**Homo sapiens AJM1 Apical junction component 1 homolog [C9J069]**

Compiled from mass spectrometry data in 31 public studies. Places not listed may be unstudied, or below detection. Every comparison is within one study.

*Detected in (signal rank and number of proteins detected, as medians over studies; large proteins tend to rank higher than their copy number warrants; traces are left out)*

- CA1 region of hippocampus; rank 850 of 5300 (1 study)
- prefrontal cortex; rank 1300 of 8500 (1 study)
- hippocampus; rank 1500 of 4200 (3 studies, 910 to 1600)
- entorhinal cortex; rank 1600 of 4800 (1 study)
- perirhinal cortex; rank 1600 of 4900 (1 study)
- white matter; rank 2000 of 6900 (1 study)
- cerebral cortex; rank 1800 of 4600 (4 studies, 1700 to 2800)
- motor cortex; rank 1700 of 3000 (1 study)
- cerebellum; rank 1800 of 3700 (4 studies, 1100 to 2600)
- premotor cortex; rank 2000 of 3700 (1 study)
- temporal cortex; rank 2500 of 4800 (2 studies, 2400 to 2500)
- frontal cortex; rank 2700 of 5100 (2 studies, 1400 to 4000)
- pancreatic islets; rank 3300 of 6900 (1 study)
- occipital cortex; rank 2500 of 3800 (1 study)
- iPSC-derived dopaminergic neurons; rank 4000 of 8800 (1 study)
- brain; rank 3300 of 5100 (1 study)
- pancreatic neuroendocrine neoplasm; rank 4000 of 7000 (1 study)
- iPSC-derived neurons; rank 5100 of 7600 (2 studies, 4600 to 5500)

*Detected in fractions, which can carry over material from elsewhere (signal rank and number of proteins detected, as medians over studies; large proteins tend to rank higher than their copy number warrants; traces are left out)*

- angular gyrus, sarkosyl-insoluble fraction; rank 230 of 7500 (1 study)

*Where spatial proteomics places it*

- plasma membrane; iNeurons

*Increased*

- 10-week cortical organoids differentiated from human induced pluripotent stem cells vs human induced pluripotent stem cells (UCLiOO017-A-1 line); cortical organoids (IDMA medium) vs undifferentiated iPSCs: quantified only in IDMA organoid (n=3)
- human LNCaP cells; compound T (48 h) vs DMSO: 1.6-fold (n=3)

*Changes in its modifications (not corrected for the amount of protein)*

- S109 phosphorylation (C9J069): human RPE1 epithelial cells; DYRK1B-SFB overexpression (doxycycline, 36 h) vs DYRK1B control line: 1.5-fold higher (n=2)
- S109 phosphorylation (C9J069): human RPE-1 retinal pigment epithelial cells; DYRK1A(WT)-SFB overexpression vs parental: 1.5-fold higher (n=4)
- S109 phosphorylation (C9J069): human RPE-1 retinal pigment epithelial cells; kinase-dead DYRK1A(K188R)-SFB vs wild-type DYRK1A-SFB overexpression: 1.5-fold lower (n=4)
- S448 phosphorylation (C9J069): human cardiac myocytes (HCM) in culture; 10% serum (10 min) vs untreated: 3-fold lower (n=4)
- S448 phosphorylation (C9J069): human DLD-1 cells; 10% serum (10 min) vs untreated: 2.1-fold lower (n=4)
- S448 phosphorylation (C9J069): human ML-1 cells; 10% serum (10 min) vs untreated: 3.5-fold lower (n=4)
- S468 phosphorylation (C9J069): human NCI-H358 lung cancer cells; MRTX1257 (24 h) vs DMSO: 1.4-fold higher (n=4)
- S468 phosphorylation (C9J069): human ML-1 cells; 10% serum (10 min) vs untreated: 2.5-fold lower (n=4)
- S484 phosphorylation (C9J069): human NCI-H358 lung cancer cells; MRTX1257 (24 h) vs DMSO: 1.4-fold higher (n=4)
- T431 phosphorylation (C9J069): human HepG2 cells; 10% serum (10 min) vs untreated: 150-fold higher (n=4)